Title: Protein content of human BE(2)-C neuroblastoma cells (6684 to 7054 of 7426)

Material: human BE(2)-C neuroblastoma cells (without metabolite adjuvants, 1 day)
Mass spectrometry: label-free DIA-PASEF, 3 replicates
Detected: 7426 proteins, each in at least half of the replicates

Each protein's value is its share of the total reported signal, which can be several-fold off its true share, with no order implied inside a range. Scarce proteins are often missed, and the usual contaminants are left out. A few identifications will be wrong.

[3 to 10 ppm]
ABCA2 (ATP-binding cassette sub-family A member 2)
ABCC10 (ATP-binding cassette sub-family C member 10)
ABHD5 (1-acylglycerol-3-phosphate O-acyltransferase ABHD5)
ABL1 (Tyrosine-protein kinase ABL1)
ACOX3 (Peroxisomal acyl-coenzyme A oxidase 3)
ACSF2 (Medium-chain acyl-CoA ligase ACSF2, mitochondrial)
ACVR1 (Activin receptor type-1)
ADCY6 (Adenylate cyclase type 6)
ADNP2 (Activity-dependent neuroprotector homeobox protein 2)
AEN (Apoptosis-enhancing nuclease)
AFTPH (Aftiphilin)
AGRN (Agrin)
AHNAK2 (Protein AHNAK2)
AK5 (Adenylate kinase isoenzyme 5)
ALG14 (UDP-N-acetylglucosamine transferase subunit ALG14)
AMPD3 (AMP deaminase 3)
ANGEL1 (Protein angel homolog 1)
ANKH (Mineralization regulator ANKH)
ANKRD13A (Ankyrin repeat domain-containing protein 13A)
ANO10 (Anoctamin-10)
AP4S1 (AP-4 complex subunit sigma-1)
AP5Z1 (AP-5 complex subunit zeta-1)
APOBEC3F (DNA dC->dU-editing enzyme APOBEC-3F)
APPBP2 (Amyloid protein-binding protein 2)
AREL1 (Apoptosis-resistant E3 ubiquitin protein ligase 1)
ARG2 (Arginase-2, mitochondrial)
ARHGAP12 (Rho GTPase-activating protein 12)
ARHGAP21 (Rho GTPase-activating protein 21)
ARMCX1 (Armadillo repeat-containing X-linked protein 1)
ARMCX4 (Armadillo repeat-containing X-linked protein 4)
ARNT (Aryl hydrocarbon receptor nuclear translocator)
ARSK (Arylsulfatase K)
ASB7 (Ankyrin repeat and SOCS box protein 7)
ATF2 (Cyclic AMP-dependent transcription factor ATF-2)
ATXN1L (Ataxin-1-like)
BAZ2B (Bromodomain adjacent to zinc finger domain protein 2B)
BBS1 (BBSome complex member BBS1)
BBS4 (BBSome complex member BBS4)
BIN3 (Bridging integrator 3)
BLTP2 (Bridge-like lipid transfer protein family member 2)
BMPR1A (Bone morphogenetic protein receptor type-1A)
BTBD2 (BTB/POZ domain-containing protein 2)
BUB1 (Mitotic checkpoint serine/threonine-protein kinase BUB1)
C1GALT1C1 (C1GALT1-specific chaperone 1)
C1orf21 (Uncharacterized protein C1orf21)
C3orf38 (Uncharacterized protein C3orf38)
CAMKMT (Calmodulin-lysine N-methyltransferase)
CAND2 (Cullin-associated NEDD8-dissociated protein 2)
CAPN15 (Calpain-15)
CARD9 (Caspase recruitment domain-containing protein 9)
CASP8AP2 (CASP8-associated protein 2)
CCDC117 (Coiled-coil domain-containing protein 117)
CDAN1 (Codanin-1)
CDC25C (M-phase inducer phosphatase 3)
CENPE (Centromere-associated protein E)
CEP135 (Centrosomal protein of 135 kDa)
CEP350 (Centrosome-associated protein 350)
CFAP36 (Cilia- and flagella-associated protein 36)
CFAP410 (Cilia- and flagella-associated protein 410)
CHFR (E3 ubiquitin-protein ligase CHFR)
CIR1 (Corepressor interacting with RBPJ 1)
CLUAP1 (Clusterin-associated protein 1)
CMIP (C-Maf-inducing protein)
CNEP1R1 (Nuclear envelope phosphatase-regulatory subunit 1)
COL18A1 (Collagen alpha-1(XVIII) chain)
COL6A2 (Collagen alpha-2(VI) chain)
COMMD1 (COMM domain-containing protein 1)
COMMD6 (COMM domain-containing protein 6)
CTH (Cystathionine gamma-lyase)
DAPK3 (Death-associated protein kinase 3)
DCAF6 (DDB1- and CUL4-associated factor 6)
DDX11 (ATP-dependent DNA helicase DDX11)
DENND6A (Protein DENND6A)
DGKH (Diacylglycerol kinase eta)
DHDDS (Dehydrodolichyl diphosphate synthase complex subunit DHDDS)
DHRS11 (Dehydrogenase/reductase SDR family member 11)
DIPK1B (Divergent protein kinase domain 1B)
DIS3L (DIS3-like exonuclease 1)
DLG5 (Disks large homolog 5)
DMTN (Dematin)
DNAAF2 (Protein kintoun)
DOCK6 (Dedicator of cytokinesis protein 6)
DONSON (Protein downstream neighbor of Son)
DSTYK (Dual serine/threonine and tyrosine protein kinase)
DTNB (Dystrobrevin beta)
DTX3L (E3 ubiquitin-protein ligase DTX3L)
DYNC2I1 (Cytoplasmic dynein 2 intermediate chain 1)
DYRK1B (Dual specificity tyrosine-phosphorylation-regulated kinase 1B)
DZIP3 (E3 ubiquitin-protein ligase DZIP3)
EFR3A (Protein EFR3 homolog A)
EIF2AK3 (Eukaryotic translation initiation factor 2-alpha kinase 3)
ELAC1 (Zinc phosphodiesterase ELAC protein 1)
ELF2 (ETS-related transcription factor Elf-2)
ELOVL6 (Very long chain fatty acid elongase 6)
EME1 (Structure-specific endonuclease subunit EME1)
ENPP4 (Bis(5'-adenosyl)-triphosphatase ENPP4)
ENTPD6 (Ectonucleoside triphosphate diphosphohydrolase 6)
EPHA2 (Ephrin type-A receptor 2)
ETV3 (ETS translocation variant 3)
FAM117B (Protein FAM117B)
FAM3A (Protein FAM3A)
FAM98C (Protein FAM98C)
FANCA (Fanconi anemia group A protein)
FANCE (Fanconi anemia group E protein)
FBRSL1 (Fibrosin-1-like protein)
FBXL19 (F-box/LRR-repeat protein 19)
FBXL3 (F-box/LRR-repeat protein 3)
FBXO3 (F-box only protein 3)
FBXO4 (F-box only protein 4)
FCSK (L-fucose kinase)
FEM1A (Protein fem-1 homolog A)
FEZ2 (Fasciculation and elongation protein zeta-2)
FGD1 (FYVE, RhoGEF and PH domain-containing protein 1)
FHIP2B (FHF complex subunit HOOK-interacting protein 2B)
FIG4 (Polyphosphoinositide phosphatase)
FKBPL (FK506-binding protein-like)
FLCN (Folliculin)
FRMD4B (FERM domain-containing protein 4B)
FRMD5 (FERM domain-containing protein 5)
FSD1L (FSD1-like protein)
FUCA1 (Tissue alpha-L-fucosidase)
GABRB3 (Gamma-aminobutyric acid receptor subunit beta-3)
GALNT6 (Polypeptide N-acetylgalactosaminyltransferase 6)
GATAD1 (GATA zinc finger domain-containing protein 1)
GDF15 (Growth/differentiation factor 15)
GDPGP1 (GDP-D-glucose phosphorylase 1)
GFOD2 (Glucose-fructose oxidoreductase domain-containing protein 2)
GINS2 (DNA replication complex GINS protein PSF2)
GJC1 (Gap junction gamma-1 protein)
GON4L (GON-4-like protein)
GPC2 (Glypican-2)
GPN2 (GPN-loop GTPase 2)
GPRASP2 (G-protein coupled receptor-associated sorting protein 2)
GSDME (Gasdermin-E)
GSKIP (GSK3B-interacting protein)
GSTM1 (Glutathione S-transferase Mu 1)
GTF2IRD1 (General transcription factor II-I repeat domain-containing protein 1)
GTF3A (Transcription factor IIIA)
GTF3C6 (General transcription factor 3C polypeptide 6)
HASPIN (Serine/threonine-protein kinase haspin)
HDAC5 (Histone deacetylase 5)
HECW2 (E3 ubiquitin-protein ligase HECW2)
HID1 (Protein HID1)
HIP1R (Huntingtin-interacting protein 1-related protein)
HOOK2 (Protein Hook homolog 2)
HPS3 (BLOC-2 complex member HPS3)
HPS5 (BLOC-2 complex member HPS5)
ICE1 (Little elongation complex subunit 1)
ID1 (DNA-binding protein inhibitor ID-1)
IFNGR1 (Interferon gamma receptor 1)
IFRD1 (Interferon-related developmental regulator 1)
IFT43 (Intraflagellar transport protein 43 homolog)
IFT80 (Intraflagellar transport protein 80 homolog)
IFT81 (Intraflagellar transport protein 81 homolog)
IREB2 (Iron-responsive element-binding protein 2)
ITGA3 (Integrin alpha-3)
ITGA5 (Integrin alpha-5)
ITGB5 (Integrin beta-5)
JMJD1C (Probable JmjC domain-containing histone demethylation protein 2C)
KCNAB2 (Voltage-gated potassium channel subunit beta-2)
KCTD20 (BTB/POZ domain-containing protein KCTD20)
KCTD9 (BTB/POZ domain-containing protein KCTD9)
KDM4A (Lysine-specific demethylase 4A)
KDM5C (Lysine-specific demethylase 5C)
KDM6B (Lysine-specific demethylase 6B)
KIAA1671 (Uncharacterized protein KIAA1671)
KIF16B (Kinesin-like protein KIF16B)
KLHDC2 (Kelch domain-containing protein 2)
LGALSL (Galectin-related protein)
LIN9 (Protein lin-9 homolog)
LIPT2 (Octanoyl-[acyl-carrier-protein]:protein N-octanoyltransferase LIPT2, mitochondrial)
LMTK2 (Serine/threonine-protein kinase LMTK2)
LPP (Lipoma-preferred partner)
LRIF1 (Ligand-dependent nuclear receptor-interacting factor 1)
LTO1 (Protein LTO1 homolog)
LYSMD3 (LysM and putative peptidoglycan-binding domain-containing protein 3)
LZTS2 (Leucine zipper putative tumor suppressor 2)
MAPKAPK3 (MAP kinase-activated protein kinase 3)
MBD4 (Methyl-CpG-binding domain protein 4)
MCM8 (DNA helicase MCM8)
MELTF (Melanotransferrin)
METTL2A (tRNA N(3)-cytidine methyltransferase METTL2A)
MEX3C (RNA-binding E3 ubiquitin-protein ligase MEX3C)
MIB1 (E3 ubiquitin-protein ligase MIB1)
MICALL2 (MICAL-like protein 2)
MID1 (E3 ubiquitin-protein ligase Midline-1)
MIF4GD (MIF4G domain-containing protein)
MKRN1 (E3 ubiquitin-protein ligase makorin-1)
MLLT10 (Protein AF-10)
MLLT6 (Protein AF-17)
MMP2 (72 kDa type IV collagenase)
MPPED2 (Metallophosphoesterase MPPED2)
MSANTD4 (Myb/SANT-like DNA-binding domain-containing protein 4)
MTMR7 (Phosphatidylinositol-3-phosphate phosphatase MTMR7)
MTRF1 (Peptide chain release factor 1, mitochondrial)
MVB12B (Multivesicular body subunit 12B)
MYO6 (Unconventional myosin-VI)
NBR1 (Next to BRCA1 gene 1 protein)
NCOA3 (Nuclear receptor coactivator 3)
NDOR1 (NADPH-dependent diflavin oxidoreductase 1)
NDRG1 (Protein NDRG1)
NEIL2 (Endonuclease 8-like 2)
NEK3 (Serine/threonine-protein kinase Nek3)
NET1 (Neuroepithelial cell-transforming gene 1 protein)
NEU3 (Sialidase-3)
NF1 (Neurofibromin)
NFASC (Neurofascin)
NFAT5 (Nuclear factor of activated T-cells 5)
NFKB2 (Nuclear factor NF-kappa-B p100 subunit)
NFKBIE (NF-kappa-B inhibitor epsilon)
NGLY1 (Peptide-N(4)-(N-acetyl-beta-glucosaminyl)asparagine amidase)
NHERF2 (Na(+)/H(+) exchange regulatory cofactor NHE-RF2)
NKAPD1 (Uncharacterized protein NKAPD1)
NMNAT2 (Nicotinamide/nicotinic acid mononucleotide adenylyltransferase 2)
NOS1AP (Carboxyl-terminal PDZ ligand of neuronal nitric oxide synthase protein)
NOTCH2 (Neurogenic locus notch homolog protein 2)
NPAT (Protein NPAT)
NPHP3 (Nephrocystin-3)
NRP2 (Neuropilin-2)
NTAQ1 (Protein N-terminal glutamine amidohydrolase)
NUDT6 (Nucleoside diphosphate-linked moiety X motif 6)
ORC1 (Origin recognition complex subunit 1)
PAFAH2 (Platelet-activating factor acetylhydrolase 2, cytoplasmic)
PALD1 (Paladin)
PARP4 (Protein mono-ADP-ribosyltransferase PARP4)
PBX1 (Pre-B-cell leukemia transcription factor 1)
PDLIM2 (PDZ and LIM domain protein 2)
PDZRN3 (E3 ubiquitin-protein ligase PDZRN3)
PEX19 (Peroxisomal biogenesis factor 19)
PFKFB2 (6-phosphofructo-2-kinase/fructose-2,6-bisphosphatase 2)
PHETA1 (Sesquipedalian-1)
PHF1 (PHD finger protein 1)
PHF21A (PHD finger protein 21A)
PHLDA1 (Pleckstrin homology-like domain family A member 1)
PIK3R3 (Phosphatidylinositol 3-kinase regulatory subunit gamma)
PIP5K1C (Phosphatidylinositol 4-phosphate 5-kinase type-1 gamma)
PLCD3 (1-phosphatidylinositol 4,5-bisphosphate phosphodiesterase delta-3)
PLEKHG2 (Pleckstrin homology domain-containing family G member 2)
PLEKHO2 (Pleckstrin homology domain-containing family O member 2)
PLPP1 (Phospholipid phosphatase 1)
PLXNB1 (Plexin-B1)
PNMA8A (Paraneoplastic antigen-like protein 8A)
POC1A (POC1 centriolar protein homolog A)
POGLUT3 (Protein O-glucosyltransferase 3)
POLR2D (DNA-directed RNA polymerase II subunit RPB4)
POMGNT1 (Protein O-linked-mannose beta-1,2-N-acetylglucosaminyltransferase 1)
POT1 (Protection of telomeres protein 1)
PPCDC (Phosphopantothenoylcysteine decarboxylase)
PPP2R3C (Serine/threonine-protein phosphatase 2A regulatory subunit B'' subunit gamma)
PPP2R5B (Serine/threonine-protein phosphatase 2A 56 kDa regulatory subunit beta isoform)
PRADC1 (Protease-associated domain-containing protein 1)
PRAME (Melanoma antigen preferentially expressed in tumors)
PRKRIP1 (PRKR-interacting protein 1)
PTPRU (Receptor-type tyrosine-protein phosphatase U)
PUS10 (tRNA pseudouridine synthase Pus10)
PWWP2B (PWWP domain-containing protein 2B)
RAB11FIP1 (Rab11 family-interacting protein 1)
RAB28 (Ras-related protein Rab-28)
RADIL (Ras-associating and dilute domain-containing protein)
RAPGEF5 (Rap guanine nucleotide exchange factor 5)
RASA2 (Ras GTPase-activating protein 2)
RBL2 (Retinoblastoma-like protein 2)
RC3H1 (Roquin-1)
RCBTB1 (RCC1 and BTB domain-containing protein 1)
RECQL4 (ATP-dependent DNA helicase Q4)
RERG (Ras-related and estrogen-regulated growth inhibitor)
RGN (Regucalcin)
RGS12 (Regulator of G-protein signaling 12)
RILPL1 (RILP-like protein 1)
RIMS4 (Regulating synaptic membrane exocytosis protein 4)
RMI1 (RecQ-mediated genome instability protein 1)
RNF168 (E3 ubiquitin-protein ligase RNF168)
RPP14 (Ribonuclease P protein subunit p14)
RRAS (Ras-related protein R-Ras)
RTEL1 (Regulator of telomere elongation helicase 1)
SATB2 (DNA-binding protein SATB2)
SCGN (Secretagogin)
SDCCAG8 (Serologically defined colon cancer antigen 8)
SEC14L1 (SEC14-like protein 1)
SECISBP2 (Selenocysteine insertion sequence-binding protein 2)
SENP6 (Sentrin-specific protease 6)
SEPTIN4 (Septin-4)
SGO2 (Shugoshin 2)
SHKBP1 (SH3KBP1-binding protein 1)
SHQ1 (Protein SHQ1 homolog)
SIDT2 (SID1 transmembrane family member 2)
SIMC1 (SUMO-interacting motif-containing protein 1)
SIPA1L3 (Signal-induced proliferation-associated 1-like protein 3)
SKI (Ski oncogene)
SLC12A4 (Solute carrier family 12 member 4)
SLC15A4 (Solute carrier family 15 member 4)
SLX4 (Structure-specific endonuclease subunit SLX4)
SMIM8 (Small integral membrane protein 8)
SNRNP48 (U11/U12 small nuclear ribonucleoprotein 48 kDa protein)
SPATA33 (Spermatogenesis-associated protein 33)
SPICE1 (Spindle and centriole-associated protein 1)
SRGAP2B (SLIT-ROBO Rho GTPase-activating protein 2B)
STARD10 (START domain-containing protein 10)
STK32C (Serine/threonine-protein kinase 32C)
STK38L (Serine/threonine-protein kinase 38-like)
STN1 (CST complex subunit STN1)
STRADA (STE20-related kinase adapter protein alpha)
SUPT20H (Transcription factor SPT20 homolog)
SYT7 (Synaptotagmin-7)
SZT2 (KICSTOR complex protein SZT2)
TACC1 (Transforming acidic coiled-coil-containing protein 1)
TAF11 (Transcription initiation factor TFIID subunit 11)
TBC1D10A (TBC1 domain family member 10A)
TBC1D20 (TBC1 domain family member 20)
TBC1D22B (TBC1 domain family member 22B)
TBC1D7 (TBC1 domain family member 7)
TENT2 (Poly(A) RNA polymerase GLD2)
TGM2 (Protein-glutamine gamma-glutamyltransferase 2)
THAP4 (Peroxynitrite isomerase THAP4)
TIAM1 (Rho guanine nucleotide exchange factor TIAM1)
TIMM10B (Mitochondrial import inner membrane translocase subunit Tim10 B)
TMEM219 (Insulin-like growth factor-binding protein 3 receptor)
TMEM222 (Transmembrane protein 222)
TMEM248 (Transmembrane protein 248)
TMEM59 (Transmembrane protein 59)
TMEM94 (Transmembrane protein 94)
TNKS (Poly [ADP-ribose] polymerase tankyrase-1)
TOM1L1 (TOM1-like protein 1)
TPBG (Trophoblast glycoprotein)
TPCN1 (Two pore channel protein 1)
TPGS1 (Tubulin polyglutamylase complex subunit 1)
TPST2 (Protein-tyrosine sulfotransferase 2)
TRADD (Tumor necrosis factor receptor type 1-associated DEATH domain protein)
TRAF6 (TNF receptor-associated factor 6)
TRAPPC14 (Trafficking protein particle complex subunit 14)
TRIM21 (E3 ubiquitin-protein ligase TRIM21)
TRIM47 (E3 ubiquitin-protein ligase TRIM47)
TRNAU1AP (tRNA selenocysteine 1-associated protein 1)
TRPC4AP (Short transient receptor potential channel 4-associated protein)
TSC22D2 (TSC22 domain family protein 2)
TUT4 (Terminal uridylyltransferase 4)
UBE3B (Ubiquitin-protein ligase E3B)
UBE3D (E3 ubiquitin-protein ligase E3D)
UBL3 (Ubiquitin-like protein 3)
ULK1 (Serine/threonine-protein kinase ULK1)
UPRT (Uracil phosphoribosyltransferase homolog)
USP33 (Ubiquitin carboxyl-terminal hydrolase 33)
USP37 (Ubiquitin carboxyl-terminal hydrolase 37)
USP40 (Ubiquitin carboxyl-terminal hydrolase 40)
USPL1 (SUMO-specific isopeptidase USPL1)
UTY (Histone demethylase UTY)
VCAN (Versican core protein)
VMA22 (Vacuolar ATPase assembly protein VMA22)
VPS13B (Intermembrane lipid transfer protein VPS13B)
VPS54 (Vacuolar protein sorting-associated protein 54)
WDR25 (WD repeat-containing protein 25)
WWC2 (Protein WWC2)
WWOX (WW domain-containing oxidoreductase)
WWP2 (NEDD4-like E3 ubiquitin-protein ligase WWP2)
XYLB (Xylulose kinase)
YY2 (Transcription factor YY2)
ZBED5 (Zinc finger BED domain-containing protein 5)
ZBTB5 (Zinc finger and BTB domain-containing protein 5)
ZDHHC5 (Palmitoyltransferase ZDHHC5)
ZFP62 (Zinc finger protein 62 homolog)
ZKSCAN4 (Zinc finger protein with KRAB and SCAN domains 4)
ZMYM1 (Zinc finger MYM-type protein 1)
ZNF189 (Zinc finger protein 189)
ZNF219 (Zinc finger protein 219)
ZNF277 (Zinc finger protein 277)
ZNF608 (Zinc finger protein 608)
ZNF672 (Zinc finger protein 672)
ZNF691 (Zinc finger protein 691)
ZNHIT1 (Zinc finger HIT domain-containing protein 1)
ZSCAN12 (Zinc finger and SCAN domain-containing protein 12)
ZSCAN18 (Zinc finger and SCAN domain-containing protein 18)